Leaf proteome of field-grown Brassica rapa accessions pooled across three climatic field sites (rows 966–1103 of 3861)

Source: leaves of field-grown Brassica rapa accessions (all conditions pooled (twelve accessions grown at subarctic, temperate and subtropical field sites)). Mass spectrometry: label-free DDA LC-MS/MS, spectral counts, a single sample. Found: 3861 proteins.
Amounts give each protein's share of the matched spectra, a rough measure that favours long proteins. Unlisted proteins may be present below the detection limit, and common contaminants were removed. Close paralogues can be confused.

ubiquitin receptor RAD23c (XP_009134681.1): 0.02%; endochitinase At2g43620 (XP_009133622.1): 0.02%; indole glucosinolate O-methyltransferase 5 (XP_009106342.1): 0.02%; 40S ribosomal protein S7-3 (XP_009121511.1): 0.02%; plastocyanin (XP_009106261.1): 0.02%; mitochondrial outer membrane protein porin 2 (XP_009150694.1): 0.02%; phosphomannomutase/phosphoglucomutase isoform X1 (XP_009126192.1): 0.02%; aquaporin PIP1-2 isoform X2 (XP_009143196.2): 0.02%; ATP-dependent Clp protease proteolytic subunit 3, chloroplastic (XP_009105217.1): 0.02%; 60S ribosomal protein L32-1 (XP_009101512.2): 0.02%; dolichyl-diphosphooligosaccharide--protein glycosyltransferase subunit 2 (XP_009134445.1): 0.02%; nitrile-specifier protein 2 (XP_009114794.1): 0.02%; beta-galactosidase (XP_009139240.1): 0.02%; betaine aldehyde dehydrogenase 1, chloroplastic (XP_009104738.1): 0.02%; glycerate dehydrogenase HPR, peroxisomal (XP_009105353.1): 0.02%; 60S ribosomal protein L21-1 (XP_009110810.1): 0.02%; T-complex protein 1 subunit epsilon isoform X1 (XP_009103037.2): 0.02%; myrosinase-binding protein 2 (XP_009107153.2): 0.02%.
26S proteasome non-ATPase regulatory subunit 4 homolog (XP_009109538.1): 0.02%; probable nucleoredoxin 1 (XP_009103743.1): 0.02%; NADH dehydrogenase [ubiquinone] flavoprotein 2, mitochondrial (XP_009134423.1): 0.02%; peptidyl-prolyl cis-trans isomerase FKBP16-3, chloroplastic (XP_009142205.1): 0.02%; nucleoside diphosphate kinase 1 (XP_009106840.1): 0.02%; eukaryotic translation initiation factor 3 subunit I (XP_009129412.1): 0.02%; arginine--tRNA ligase, cytoplasmic isoform X1 (XP_009142147.2): 0.019%; serine/threonine-protein phosphatase 2A 65 kDa regulatory subunit A alpha isoform (XP_009103071.2): 0.019%; chaperonin CPN60-like 2, mitochondrial (XP_009135334.1): 0.019%; 4-coumarate--CoA ligase-like 5 (XP_009110224.1): 0.019%; lysM domain-containing GPI-anchored protein 2 (XP_009121163.1): 0.019%; NAD(P)H-quinone oxidoreductase subunit S, chloroplastic (XP_009137479.1): 0.019%; MLP-like protein 423 (XP_009103140.1): 0.019%; probable mitochondrial-processing peptidase subunit beta, mitochondrial isoform X1 (XP_009147385.1): 0.019%; acetylornithine aminotransferase, chloroplastic/mitochondrial (XP_009106733.1): 0.019%; carboxyvinyl-carboxyphosphonate phosphorylmutase, chloroplastic (XP_009106371.1): 0.019%; dihydrolipoyl dehydrogenase 2, chloroplastic (XP_009146394.1): 0.019%; gamma-glutamyl peptidase 1 (XP_009127746.1): 0.019%.
probable beta-D-xylosidase 6 (XP_009122041.1): 0.019%; uncharacterized protein LOC103866757 (XP_009142982.1): 0.019%; uncharacterized oxidoreductase At4g09670 (XP_033144484.1): 0.019%; (+)-neomenthol dehydrogenase isoform X1 (XP_009119740.1): 0.019%; S-adenosylmethionine carrier 1, chloroplastic/mitochondrial (XP_033133050.1): 0.019%; proteasome subunit beta type-7-A (XP_009151955.2): 0.019%; acetyl-coenzyme A carboxylase carboxyl transferase subunit alpha, chloroplastic (XP_033148763.1): 0.019%; soluble inorganic pyrophosphatase 2 isoform X1 (XP_033131449.1): 0.019%; probable bifunctional methylthioribulose-1-phosphate dehydratase/enolase-phosphatase E1 isoform X1 (XP_009119923.1): 0.019%; dihydrolipoyllysine-residue succinyltransferase component of 2-oxoglutarate dehydrogenase complex 2, mitochondrial (XP_009110693.1): 0.019%; 40S ribosomal protein S17-3 (XP_033147913.1): 0.019%; thylakoid lumenal 16.5 kDa protein, chloroplastic (XP_009111276.1): 0.019%; protein STRICTOSIDINE SYNTHASE-LIKE 9 (XP_009104037.1): 0.019%; protein HHL1, chloroplastic (XP_009105106.1): 0.019%; patellin-1 (XP_009105873.2): 0.019%; serine hydroxymethyltransferase 3, chloroplastic (XP_009108872.1): 0.019%; V-type proton ATPase subunit a3 (XP_009109504.1): 0.019%; uncharacterized protein LOC103836848 (XP_009111392.1): 0.019%.
uncharacterized protein LOC103864488 (XP_009140485.1): 0.019%; lipoxygenase 2, chloroplastic (XP_033131672.1): 0.019%; protein transport protein SEC31 homolog B (XP_009104415.1): 0.019%; eukaryotic peptide chain release factor GTP-binding subunit ERF3A (XP_009117628.1): 0.019%; V-type proton ATPase catalytic subunit A isoform X1 (XP_009106605.2): 0.019%; 1,4-alpha-glucan-branching enzyme 2-2, chloroplastic/amyloplastic isoform X1 (XP_033138511.1): 0.019%; serine carboxypeptidase-like 7 (XP_009146838.2): 0.019%; reactive Intermediate Deaminase A, chloroplastic isoform X1 (XP_009135686.1): 0.019%; methionine S-methyltransferase (XP_009127374.1): 0.019%; probable calcium-binding protein CML27 (XP_009110358.1): 0.019%; epoxide hydrolase A (XP_009136735.1): 0.019%; isoamylase 3, chloroplastic (XP_009134125.1): 0.019%; L-ascorbate peroxidase 1, cytosolic (XP_009118404.1): 0.019%; PLAT domain-containing protein 2 (XP_009140326.2): 0.018%; 3-isopropylmalate dehydratase small subunit 3 (XP_009133572.1): 0.018%; endochitinase CH25 (XP_009146610.1): 0.018%; magnesium protoporphyrin IX methyltransferase, chloroplastic (XP_009137495.2): 0.018%; patellin-2 isoform X1 (XP_009123116.1): 0.018%.
histone H1.2 (XP_009144283.1): 0.018%; psbP domain-containing protein 1, chloroplastic isoform X1 (XP_009107844.2): 0.018%; malonyl CoA-acyl carrier protein transacylase (XP_009144320.1): 0.018%; oxysterol-binding protein-related protein 3C isoform X3 (XP_009120451.1): 0.018%; 40S ribosomal protein S28-2 (XP_009125523.1): 0.018%; dihydrolipoyllysine-residue acetyltransferase component 3 of pyruvate dehydrogenase complex, mitochondrial isoform X1 (XP_009147531.1): 0.018%; 50S ribosomal protein L21, chloroplastic (XP_009107913.1): 0.018%; protease Do-like 2, chloroplastic isoform X1 (XP_033146178.1): 0.018%; fasciclin-like arabinogalactan protein 1 (XP_009120095.1): 0.018%; D-glycerate 3-kinase, chloroplastic isoform X1 (XP_009128426.1): 0.018%; proteasome subunit beta type-3-A isoform X2 (XP_009112575.1): 0.018%; glutamate--glyoxylate aminotransferase 1 (XP_009115544.1): 0.018%; subtilisin-like protease SBT1.4 (XP_009117189.1): 0.018%; glycine-rich RNA-binding protein 2, mitochondrial (XP_018508933.2): 0.018%; profilin-5 (XP_009120170.1): 0.018%; 40S ribosomal protein S11-3 (XP_009130101.1): 0.018%; protein FATTY ACID EXPORT 3, chloroplastic isoform X1 (XP_033146790.1): 0.018%; cinnamyl alcohol dehydrogenase 7 isoform X1 (XP_033133063.1): 0.018%.
serine carboxypeptidase-like 29 (XP_009127511.2): 0.018%; 50S ribosomal protein L31, chloroplastic (XP_009106189.1): 0.018%; phosphoserine aminotransferase 1, chloroplastic (XP_009109285.2): 0.018%; aspartate-semialdehyde dehydrogenase (XP_009110515.1): 0.018%; uncharacterized protein LOC103870667 (XP_009147071.1): 0.018%; uncharacterized protein LOC103873265 (XP_009149934.1): 0.018%; probable chalcone--flavonone isomerase 3 (XP_033137340.1): 0.018%; ribose-phosphate pyrophosphokinase 4 (XP_009142891.1): 0.018%; uncharacterized protein LOC103858127 (XP_009133668.1): 0.018%; polyadenylate-binding protein 8 (XP_009147891.1): 0.018%; sodium/calcium exchanger NCL (XP_009106991.1): 0.017%; 50S ribosomal protein L13, chloroplastic (XP_009128304.1): 0.017%; uncharacterized aarF domain-containing protein kinase At5g05200, chloroplastic (XP_009122126.1): 0.017%; RNA-binding protein CP33, chloroplastic (XP_009136674.1): 0.017%; phosphomannomutase (XP_009133752.2): 0.017%; red chlorophyll catabolite reductase, chloroplastic (XP_009138878.1): 0.017%; adenylylsulfatase HINT1 (XP_009116350.1): 0.017%; indole-3-glycerol phosphate synthase, chloroplastic isoform X1 (XP_009136134.1): 0.017%.
protein usf (XP_009143999.2): 0.017%; dynamin-2B (XP_009103060.2): 0.017%; monocopper oxidase-like protein SKU5 (XP_009134269.1): 0.017%; annexin D1 (XP_009107912.1): 0.017%; stress-induced protein KIN2 (XP_009121531.1): 0.017%; peptidyl-prolyl cis-trans isomerase CYP28, chloroplastic (XP_009108060.1): 0.017%; protochlorophyllide reductase B, chloroplastic (XP_009143453.2): 0.017%; PGR5-like protein 1B, chloroplastic (XP_009134250.1): 0.017%; eukaryotic translation initiation factor 3 subunit A (XP_009108165.1): 0.017%; uncharacterized protein LOC103870618 (XP_009147007.1): 0.017%; glyoxylate/hydroxypyruvate reductase A HPR2 (XP_009104430.1): 0.017%; polygalacturonase inhibitor 1 (XP_009122304.3): 0.017%; cytochrome c (XP_009103216.1): 0.017%; beta-hexosaminidase 1 (XP_009139188.1): 0.017%; probable ribose-5-phosphate isomerase 3, chloroplastic (XP_009124198.1): 0.017%; chaperonin 60 subunit beta 3, chloroplastic (XP_033144543.1): 0.017%; AIG2-like protein A isoform X1 (XP_033145995.1): 0.017%; beta-adaptin-like protein B (XP_009108173.1): 0.017%.
uncharacterized protein LOC103845718 (XP_009120853.1): 0.017%; quinone oxidoreductase PIG3 isoform X1 (XP_009134929.1): 0.017%; glutathione S-transferase U16 (XP_009113286.1): 0.017%; uncharacterized protein LOC103858800 (XP_009134471.1): 0.017%; putative caffeoyl-CoA O-methyltransferase At1g67980 (XP_009127589.1): 0.017%; dihydrolipoyllysine-residue acetyltransferase component 1 of pyruvate dehydrogenase complex, mitochondrial isoform X1 (XP_033145327.1): 0.016%; translation initiation factor IF-2, chloroplastic (XP_009149169.2): 0.016%; UDP-glycosyltransferase 75B1 (XP_009119145.1): 0.016%; leucine aminopeptidase 1 isoform X2 (XP_009117239.2): 0.016%; methylcrotonoyl-CoA carboxylase subunit alpha, mitochondrial isoform X1 (XP_033135223.1): 0.016%; eukaryotic translation initiation factor 3 subunit E (XP_009139041.2): 0.016%; inactive GDSL esterase/lipase-like protein 25 (XP_009106946.1): 0.016%.